## Saccharomyces cerevisiae ODC1, Mitochondrial 2-oxodicarboxylate carrier 1

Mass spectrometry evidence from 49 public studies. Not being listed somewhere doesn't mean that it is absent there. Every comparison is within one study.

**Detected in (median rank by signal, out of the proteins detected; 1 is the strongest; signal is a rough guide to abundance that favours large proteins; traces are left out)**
• meiotic cells | rank 330 of 2600 (1 study)
• colonies | rank 780 of 2500 (1 study)
• cultured cells | rank 1000 of 3400 (35 studies, middle half 650 to 1500)

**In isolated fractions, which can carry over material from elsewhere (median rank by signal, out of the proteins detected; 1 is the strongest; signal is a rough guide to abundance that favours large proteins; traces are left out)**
• cultured cells, mitochondria | rank 160 of 2000 (6 studies, 89 to 270)

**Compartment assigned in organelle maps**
• mitochondrion | yeast cells

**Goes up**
• tunicamycin (4 h) vs untreated, in wild-type Saccharomyces cerevisiae cells grown in SCD medium: 5.3× (n=4)
• rpn4 deletion vs wild type, both untreated, in wild-type Saccharomyces cerevisiae cells grown in SCD medium: 3.3× (n=4)
• tunicamycin (4 h) vs untreated, in rpn4 deletion cells, in wild-type Saccharomyces cerevisiae cells grown in SCD medium: 1.6× (n=4)
• 2 h glycerol at 37°C vs glucose, wild type, in Saccharomyces cerevisiae BY4741 cells: 1.8× (n=4)
• 2 ug/ml tunicamycin (3 h) vs untreated, in whole-cell homogenate of Saccharomyces cerevisiae (strain SSY122) cells grown in SCD medium: 2.6× (n=3)
• oleate vs glucose as carbon source, in whole cells of Saccharomyces cerevisiae strain BY4741: 8.6× (n=4)

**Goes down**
• nitrogen limitation (C/N 30) vs carbon limitation, in Saccharomyces cerevisiae chemostat cultures at dilution rate 0.2 per hour: 1.4× (n=2)
• nitrogen limitation (C/N 50) vs carbon limitation, in Saccharomyces cerevisiae chemostat cultures at dilution rate 0.2 per hour: 1.9× (n=2)
• nitrogen limitation (C/N 115) vs carbon limitation, in Saccharomyces cerevisiae chemostat cultures at dilution rate 0.2 per hour: 2.3× (n=2)
• 2 h recovery vs YPE growth, wild type, in Saccharomyces cerevisiae cells: 2× (n=3)
• Sam37 S194E,S199E,T201E phosphomimetic mutant vs wild type, both at 37 °C, in mitochondria isolated from Saccharomyces cerevisiae YPH499 cells: 1.6× (n=4)
• 37 °C vs 23 °C in wild type, in mitochondria isolated from Saccharomyces cerevisiae YPH499 cells: 2.2× (n=4)

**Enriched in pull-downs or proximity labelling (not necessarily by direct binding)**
• His-Hsp90-Bpa pull-down vs untagged strain pull-down, in cobalt-affinity pull-downs from UV-irradiated Saccharomyces cerevisiae W303 cells: quantified only in Hsp90-Bpa (n=3)
• GFP-Mrp17 pull-down vs GFP alone, in anti-GFP pull-downs from Saccharomyces cerevisiae cells expressing GFP, induced with galactose for 5 h: 2.5× (n=4)
• DestniID-Odc1 proximity labeling vs empty-vector control, in streptavidin pull-downs of desthiobiotin-labeled proteins from Saccharomyces cerevisiae cells: 11× (n=3)
• Psd1-His vs untagged wild type, in Psd1-His containing complexes from mitochondria of Saccharomyces cerevisiae: 4.3× (n=4)
• intermembrane space APEX vs no APEX, wild type, in streptavidin pull-downs of biotinylated proteins from isolated mitochondria of Saccharomyces cerevisiae: quantified only in WT IMS-APEX (n=4)